Title: ALDOA (Fructose-bisphosphate aldolase A) in Homo sapiens (entries 1 to 288 of 1732)

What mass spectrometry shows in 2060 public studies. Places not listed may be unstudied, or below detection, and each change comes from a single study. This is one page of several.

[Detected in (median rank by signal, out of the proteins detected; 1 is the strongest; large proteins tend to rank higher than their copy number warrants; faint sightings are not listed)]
• UPMM3 cells; rank 2 of 3200 (1 study)
• OECM-1 cells; rank 5 of 6700 (1 study)
• pancreatic stroma; rank 3 of 2000 (1 study)
• LM3 cells; rank 5 of 5300 (1 study)
• UPMM2 cells; rank 4 of 3000 (1 study)
• intrahepatic cholangiocarcinoma cell lines; rank 4 of 2700 (1 study)
• A-498 cells; rank 7 of 7400 (1 study)
• OV81.2 cells; rank 7 of 7200 (1 study)
• MD55A3 cells; rank 8 of 7700 (1 study)
• SCC61 cells; rank 6 of 3300 (1 study)
• stem cell-derived cardiomyocyte aggregates; rank 7 of 4000 (1 study)
• U1 cells (Homo sapiens with Human immunodeficiency virus 1); rank 9 of 6400 (1 study)
• intestinal organoid monolayers (Homo sapiens with microbial community); rank 9 of 6300 (1 study)
• MUTZ-3 cells; rank 9 of 4200 (1 study)
• Ewing sarcoma cells; rank 12 of 7300 (1 study)
• PL-21 cells; rank 11 of 5700 (1 study)
• soleus muscle; rank 10 of 4700 (2 studies, 7 to 13)
• bronchial epithelial cells (Homo sapiens with Severe acute respiratory syndrome coronavirus 2); rank 11 of 5400 (1 study)
• pancreatic cancer cell lines; rank 9 of 3500 (1 study)
• 3D intestinal model; rank 5 of 1100 (1 study)
• limbal epithelial stem cells; rank 10 of 4100 (1 study)
• HEL92.1.7 cells; rank 12 of 5800 (1 study)
• bronchial epithelial cells (Homo sapiens with Severe acute respiratory syndrome-related coronavirus); rank 12 of 5400 (1 study)
• UMRC-2 cells; rank 8 of 2400 (1 study)
• OPM-2 cells; rank 15 of 8100 (1 study)
• CD34+ hematopoietic stem/progenitor cells; rank 14 of 7000 (1 study)
• imBMEP-A cells; rank 10 of 3500 (1 study)
• OCI-AML5 cells; rank 13 of 5900 (1 study)
• PANC-1 and stellate cell co-culture; rank 8 of 2200 (1 study)
• THP-1 cells (Homo sapiens with Semliki Forest virus); rank 12 of 4900 (1 study)
• HEK293T cells (Homo sapiens with Human immunodeficiency virus 2); rank 5 of 820 (1 study)
• HEK293T cells (Homo sapiens with Human immunodeficiency virus 1); rank 5 of 800 (1 study)
• H9 embryonic stem cells; rank 12 of 4600 (1 study)
• BxPC-3 cells; rank 10 of 2800 (4 studies, 4 to 21)
• cultured breast cell line; rank 15 of 6900 (1 study)
• MM6 cells; rank 14 of 5900 (1 study)
• EOL-1 cells; rank 14 of 5900 (1 study)
• BT40 cells; rank 13 of 4600 (1 study)
• CA1 region of hippocampus; rank 14 of 5300 (1 study)
• SKM-1 cells; rank 15 of 6000 (1 study)
• KM12C cells; rank 16 of 6800 (1 study)
• SET-2 cells; rank 15 of 5900 (1 study)
• JJN-3 cells; rank 18 of 8400 (1 study)
• UT-7 cells; rank 15 of 5900 (1 study)
• SIG-M5 cells; rank 15 of 5800 (1 study)
• SD-1 cells; rank 15 of 5700 (1 study)
• motor cortex; rank 11 of 3000 (1 study)
• LP-1 cells; rank 18 of 8100 (1 study)
• perirhinal cortex; rank 14 of 4900 (1 study)
• dentate gyrus; rank 14 of 4900 (1 study)
• entorhinal cortex; rank 14 of 4800 (1 study)
• placenta barrier model; rank 17 of 7000 (1 study)
• HCC1937 cells; rank 13 of 4100 (1 study)
• KG-1 cells; rank 16 of 6000 (1 study)
• monocytes (Homo sapiens with Zika virus); rank 11 of 2800 (1 study)
• type 2 skeletal muscle fibers; rank 9 of 1900 (1 study)
• Mono-Mac-6 cells; rank 16 of 6000 (1 study)
• U-87 MG cells; rank 15 of 5200 (4 studies, 9 to 46)
• NCI-H1975 cells; rank 16 of 5500 (2 studies, 12 to 19)
• MCF7 cells; rank 14 of 4100 (38 studies, middle half 10 to 26)
• AC16 cells; rank 17 of 6500 (2 studies, 14 to 20)
• UPMD2 cells; rank 12 of 3200 (1 study)
• prostate cancer organoids; rank 18 of 7100 (1 study)
• bone marrow leukemic blasts; rank 10 of 2200 (1 study)
• JeKo-1 cells; rank 16 of 5500 (1 study)
• A431/CCKBR cells; rank 13 of 3500 (1 study)
• KG-1a cells; rank 17 of 6000 (1 study)
• H292 cells; rank 9 of 1700 (1 study)
• PLB-985 cells; rank 17 of 5900 (1 study)
• 92-1 cells; rank 12 of 2900 (1 study)
• DU145 cells; rank 18 of 6200 (2 studies, 16 to 19)
• MOLM-13 cells; rank 16 of 4800 (4 studies, 5 to 39)
• WM239A cells; rank 19 of 7200 (1 study)
• HepAD38 cells; rank 15 of 4400 (1 study)
• myoblasts (Homo sapiens with Zika virus); rank 13 of 3300 (1 study)
• 3D intestinal model (Homo sapiens with Entamoeba histolytica); rank 8 of 1200 (1 study)
• 293T cells (Homo sapiens with Severe acute respiratory syndrome coronavirus 2); rank 20 of 7600 (1 study)
• bronchial epithelial cells; rank 14 of 3700 (3 studies, 12 to 15)
• type 1 skeletal muscle fibers; rank 10 of 1900 (1 study)
• MNT-1 cells; rank 18 of 5800 (2 studies, 6 to 29)
• HPAF-II cells; rank 12 of 2700 (3 studies, 10 to 41)
• THP-1 macrophages; rank 16 of 4800 (11 studies, middle half 10 to 27)
• Caki-2 cells; rank 7 of 910 (1 study)
• SEM cells; rank 21 of 8100 (1 study)
• HBEC3-KT cells; rank 16 of 4600 (1 study)
• lung microvascular endothelial cells; rank 16 of 4600 (1 study)
• HMy2.C1R cells; rank 21 of 7700 (1 study)
• CaOV3 cells; rank 17 of 5000 (1 study)
• myoblasts; rank 12 of 2700 (2 studies, 12 to 13)
• pancreatic stellate cells; rank 12 of 2600 (2 studies, 10 to 15)
• MV4-11 cells; rank 20 of 6300 (6 studies, 9 to 280)
• left atrium; rank 18 of 5300 (1 study)
• hTERT-BJ-5ta fibroblasts; rank 12 of 2300 (1 study)
• choroid plexus organoids; rank 20 of 6300 (1 study)
• MKN cells; rank 12 of 2200 (1 study)
• A375 cells; rank 19 of 5500 (15 studies, middle half 16 to 38)
• KM12SM cells; rank 21 of 6700 (1 study)
• U-937 cells; rank 18 of 4900 (7 studies, 11 to 300)
• SK-MEL-147 cells; rank 23 of 8000 (1 study)
• frontal cortex; rank 16 of 3500 (6 studies, 6 to 44)
• RS4;11 cells; rank 20 of 5800 (1 study)
• EBC-1 cells; rank 18 of 5000 (2 studies, 7 to 30)
• RCC4 cells; rank 21 of 6300 (1 study)
• iPSC-derived myoblasts; rank 20 of 5700 (1 study)
• EA.hy926 cells; rank 24 of 7900 (2 studies, 14 to 33)
• H4 cells; rank 19 of 5100 (1 study)
• tumor pericytes; rank 20 of 5600 (1 study)
• glioblastoma tumor; rank 15 of 3100 (1 study)
• SNU-387 cells; rank 22 of 6300 (2 studies, 19 to 24)
• hematopoietic stem cells; rank 16 of 3500 (1 study)
• lymphoma cell lines; rank 26 of 9100 (1 study)
• Ishikawa cells; rank 20 of 5400 (2 studies, 17 to 23)
• BLM cells; rank 24 of 7700 (1 study)
• NT2-D1 cells; rank 19 of 4800 (1 study)
• RKO cells; rank 20 of 5600 (8 studies, middle half 18 to 56)
• mature monocyte-derived dendritic cells (Homo sapiens with human herpesvirus 1); rank 17 of 3800 (1 study)
• CFPAC-1 cells; rank 13 of 2200 (2 studies, 12 to 14)
• Calu-3 cells (Homo sapiens with Severe acute respiratory syndrome coronavirus 2); rank 24 of 7400 (4 studies, 15 to 140)
• skeletal muscle fibers; rank 13 of 2200 (7 studies, 11 to 170)
• Merkel cell carcinoma xenograft tumor (Homo sapiens with Mus musculus); rank 29 of 11000 (1 study)
• skeletal muscle; rank 13 of 2100 (17 studies, middle half 11 to 18)
• NCI-H838 cells; rank 16 of 3100 (1 study)
• SK-OV-3 cells; rank 19 of 4400 (4 studies, 15 to 36)
• pancreatic ductal adenocarcinoma cells; rank 11 of 1400 (1 study)
• SW1463 cells; rank 27 of 8600 (1 study)
• muscle-tendon tissue; rank 16 of 3000 (1 study)
• NCI-H2030 cells; rank 22 of 5600 (2 studies, 15 to 29)
• right atrium; rank 22 of 5200 (2 studies, 19 to 24)
• PeTa cells; rank 18 of 3700 (1 study)
• HPDE cells; rank 15 of 2500 (1 study)
• OCI cells; rank 16 of 2900 (1 study)
• MDA-MB-415 cells; rank 19 of 4000 (1 study)
• KBM-7 cells; rank 26 of 7500 (1 study)
• K562 cells; rank 23 of 5900 (24 studies, middle half 17 to 46)
• SKOV3-IP1 cells; rank 24 of 6300 (1 study)
• HEK293A cells; rank 20 of 4400 (1 study)
• hippocampus; rank 20 of 4100 (4 studies, 13 to 29)
• monocyte-derived mature dendritic cells (Homo sapiens with Human alphaherpesvirus 1); rank 19 of 3900 (1 study)
• microglia; rank 26 of 7200 (1 study)
• paraganglioma; rank 18 of 3500 (1 study)
• SNU-423 cells; rank 25 of 6600 (1 study)
• JHOC-5 cells; rank 26 of 6900 (2 studies, 19 to 32)
• NCI-H23 cells; rank 24 of 6100 (2 studies, 10 to 38)
• mature monocyte-derived dendritic cells; rank 19 of 3800 (1 study)
• meibomian gland carcinoma cells; rank 19 of 3800 (1 study)
• trophectoderm-like cells; rank 29 of 8600 (1 study)
• HCC827 cells; rank 21 of 4500 (2 studies, 17 to 25)
• NB4 cells; rank 22 of 4900 (2 studies, 17 to 27)
• ML-2 cells; rank 24 of 5800 (1 study)
• monocytes; rank 17 of 2900 (4 studies, 15 to 33)
• H1299 cells; rank 27 of 7300 (3 studies, 11 to 140)
• NUGC cells; rank 15 of 2200 (1 study)
• THP-1 cells; rank 21 of 4400 (19 studies, middle half 12 to 42)
• 451Lu cells; rank 20 of 4000 (1 study)
• OE33 cells; rank 22 of 4600 (2 studies, 21 to 22)
• 2102Ep cells; rank 18 of 3200 (1 study)
• HK-2 cells (Homo sapiens with Severe acute respiratory syndrome coronavirus 2); rank 21 of 4300 (1 study)
• monocyte-derived mature dendritic cells (Homo sapiens with Human alphaherpesvirus 2); rank 20 of 3900 (1 study)
• prefrontal cortex; rank 13 of 1600 (3 studies, 8 to 42)
• cholangiocytes; rank 28 of 7500 (1 study)
• granulosa cells; rank 20 of 4000 (4 studies, 11 to 39)
• ovarian tumor; rank 28 of 7300 (3 studies, 26 to 47)
• AC16 cells (Homo sapiens with Severe acute respiratory syndrome coronavirus 2); rank 22 of 4400 (1 study)
• SK-MEL-2 cells; rank 27 of 6600 (1 study)
• glioma stem cells; rank 28 of 7000 (3 studies, 20 to 41)
• SiHa cells (Homo sapiens with Human papillomavirus type 16); rank 21 of 3900 (1 study)
• DLD-1 cells; rank 22 of 4200 (8 studies, middle half 15 to 32)
• enteroids; rank 27 of 6300 (1 study)
• activated CD4+ T cells; rank 20 of 3400 (1 study)
• H441 cells; rank 30 of 7600 (3 studies, 13 to 47)
• pluripotent stem cells; rank 26 of 5600 (1 study)
• cerebral cortex; rank 24 of 4600 (6 studies, 12 to 180)
• H1975 cells; rank 19 of 3000 (1 study)
• gingival fibroblasts (Homo sapiens with Human alphaherpesvirus 1); rank 25 of 5200 (1 study)
• cultured cancer cells; rank 32 of 8300 (1 study)
• JSQ-3 cells; rank 20 of 3300 (1 study)
• HEL cells; rank 26 of 5500 (1 study)
• H1792 cells; rank 19 of 2900 (1 study)
• LNCaP AI cells; rank 29 of 6700 (1 study)
• NCI-H292 cells; rank 16 of 2000 (1 study)
• ME-1 cells; rank 27 of 5800 (1 study)
• TT cells; rank 32 of 8100 (1 study)
• dorsolateral prefrontal cortex; rank 19 of 2800 (1 study)
• T-REx-293 cells; rank 30 of 7100 (2 studies, 24 to 36)
• Hs 766T cells; rank 18 of 2400 (2 studies, 13 to 22)
• gastric cancer cell lines; rank 31 of 7500 (1 study)
• SW1990 cells; rank 30 of 7000 (1 study)
• SaOS-2 cells; rank 30 of 7000 (1 study)
• liver endothelial cells; rank 33 of 8400 (1 study)
• brain; rank 24 of 4300 (6 studies, 8 to 38)
• IGROV1 cells; rank 26 of 5200 (1 study)
• blood outgrowth endothelial cells; rank 33 of 8300 (1 study)
• 293T cells; rank 26 of 5400 (2 studies, 20 to 33)
• Patu-T cells; rank 19 of 2800 (1 study)
• HL-60 cells; rank 24 of 4600 (6 studies, 16 to 110)
• premotor cortex; rank 22 of 3700 (1 study)
• HT-1080 cells; rank 26 of 5000 (5 studies, 23 to 42)
• bone marrow stromal cells; rank 20 of 2800 (2 studies, 15 to 24)
• monocyte-derived mature dendritic cells; rank 23 of 3900 (1 study)
• bone marrow plasma cells; rank 26 of 4900 (2 studies, 15 to 37)
• leukemic stem/progenitor cells; rank 33 of 7800 (1 study)
• PANC-1 cells; rank 23 of 3800 (10 studies, middle half 17 to 38)
• H226 cells; rank 21 of 3100 (1 study)
• T cells; rank 23 of 3700 (7 studies, 16 to 38)
• TEX cells; rank 31 of 6800 (1 study)
• cartilage chondrocytes; rank 21 of 3100 (1 study)
• KURAMOCHI cells; rank 27 of 5100 (1 study)
• pancreatic cancer cells; rank 30 of 6300 (3 studies, 21 to 120)
• lung endothelial cells; rank 35 of 8500 (1 study)
• brain endothelial cells; rank 35 of 8500 (1 study)
• HCCLM3 cells; rank 29 of 5800 (1 study)
• U251 cells; rank 28 of 5400 (3 studies, 21 to 35)
• C1R cells; rank 18 of 2200 (1 study)
• nasal epithelium ALI culture (Homo sapiens with Severe acute respiratory syndrome coronavirus 2); rank 25 of 4300 (1 study)
• naive T cells; rank 28 of 5400 (1 study)
• nasal epithelium ALI culture; rank 25 of 4300 (1 study)
• VL-17A cells; rank 30 of 6100 (1 study)
• endothelial colony forming cells; rank 35 of 8300 (1 study)
• middle temporal gyrus; rank 22 of 3200 (1 study)
• amygdala; rank 16 of 1700 (1 study)
• 143B cells; rank 26 of 4500 (1 study)
• BJ-5ta cells; rank 31 of 6400 (1 study)
• mature monocyte-derived dendritic cells (Homo sapiens with human herpesvirus 2); rank 24 of 3800 (1 study)
• Kasumi-1 cells; rank 26 of 4500 (3 studies, 25 to 390)
• dermal fibroblasts; rank 28 of 5300 (10 studies, middle half 26 to 51)
• kidney endothelial cells; rank 36 of 8500 (1 study)
• HFE cells; rank 16 of 1700 (1 study)
• HEK293 Flp-In cells; rank 36 of 8400 (1 study)
• Panc 10.05 cells; rank 29 of 5500 (1 study)
• SK-N-BE(2)-C cells; rank 27 of 4700 (1 study)
• SW48 cells; rank 23 of 3400 (1 study)
• A549-ACE2 cells (Homo sapiens with Severe acute respiratory syndrome-related coronavirus); rank 30 of 5700 (1 study)
• PNT1A cells; rank 29 of 5300 (1 study)
• cardiac organoids; rank 29 of 5200 (2 studies, 17 to 41)
• WM-266-4 cells; rank 20 of 2500 (1 study)
• Huh7 xenograft tumor (Homo sapiens with Mus musculus); rank 27 of 4400 (1 study)
• Huh7 cells (Homo sapiens with SARS coronavirus); rank 33 of 6500 (1 study)
• Flp-In 293 cells; rank 36 of 7700 (1 study)
• NCH82 cells; rank 21 of 2600 (1 study)
• Hs68 cells; rank 14 of 1200 (1 study)
• Jurkat cells; rank 31 of 5600 (19 studies, middle half 26 to 45)
• hTERT RPE-1 cells; rank 35 of 7100 (3 studies, 22 to 69)
• SK-BR-3 cells; rank 31 of 5600 (3 studies, 24 to 38)
• HUVEC-CS cells; rank 32 of 5900 (1 study)
• kidney tubular epithelial cells; rank 40 of 9200 (1 study)
• hCMEC/D3 cells; rank 31 of 5500 (2 studies, 26 to 36)
• MIA PaCa-2 cells; rank 30 of 5100 (13 studies, middle half 19 to 39)
• ascending colon; rank 20 of 2300 (1 study)
• PL45 cells; rank 21 of 2500 (1 study)
• N/TERT keratinocytes; rank 29 of 4700 (1 study)
• dental pulp stem cells; rank 28 of 4400 (1 study)
• RPTEC/TERT1 cells; rank 22 of 2700 (1 study)
• iPSC-derived retinal pigment epithelium; rank 37 of 7600 (1 study)
• induced pluripotent stem cells; rank 36 of 7000 (20 studies, middle half 23 to 62)
• 786-O cells; rank 10 of 550 (3 studies, 4 to 47)
• NIH:OVCAR-3 cells; rank 30 of 4900 (1 study)
• Capan-2 cells; rank 21 of 2400 (3 studies, 14 to 50)
• Caco-2 cells; rank 29 of 4500 (7 studies, 10 to 47)
• MFM223 and MDA-MB-231 cells; rank 36 of 6900 (1 study)
• Ramos cells; rank 29 of 4500 (5 studies, 17 to 59)
• trophectoderm stem cells; rank 24 of 3000 (1 study)
• myotubes; rank 22 of 2500 (3 studies, 14 to 38)
• keratinocytes; rank 28 of 4100 (6 studies, 23 to 59)
• AML cells; rank 34 of 6000 (3 studies, 13 to 71)
• macrophages; rank 26 of 3600 (2 studies, 23 to 30)
• HCT116 cells; rank 32 of 5300 (33 studies, middle half 24 to 44)
• prostate tumor orthograft (Homo sapiens with Mus musculus); rank 24 of 3000 (1 study)
• H460 cells; rank 30 of 4800 (2 studies, 22 to 39)
• MCF10A cells; rank 26 of 3400 (11 studies, middle half 18 to 54)
• A549-ACE2 cells (Homo sapiens with Severe acute respiratory syndrome coronavirus 2); rank 34 of 5700 (3 studies, 17 to 69)
• cardiac fibroblasts; rank 26 of 3200 (2 studies, 10 to 41)
• A549-ACE2 cells; rank 34 of 5700 (3 studies, 20 to 78)
• A549 cells (Homo sapiens with Influenza B virus); rank 33 of 5300 (1 study)
• aortic endothelial cells; rank 36 of 6100 (2 studies, 35 to 36)
• induced regulatory T cells; rank 27 of 3500 (1 study)
• T24 cells; rank 25 of 3000 (3 studies, 22 to 120)
• sensorimotor cortex; rank 26 of 3200 (1 study)
• RPMI-8226 cells; rank 32 of 4900 (3 studies, 18 to 37)
• AsPC-1 cells; rank 29 of 4000 (3 studies, 21 to 38)
• endometrial organoids; rank 15 of 1100 (1 study)
• CD4+ CAR-T cells; rank 33 of 5100 (1 study)
• LS1034 cells; rank 41 of 7900 (1 study)
• DKFZ-BT40 cells; rank 35 of 5600 (1 study)
• A375R cells; rank 35 of 5600 (1 study)
• A2780 cells; rank 40 of 7300 (3 studies, 35 to 67)
• HFF-1 cells; rank 32 of 4700 (4 studies, 25 to 52)
• chronic lymphocytic leukemia cells; rank 29 of 3800 (3 studies, 27 to 30)
• SUIT-2 cells; rank 22 of 2300 (2 studies, 21 to 24)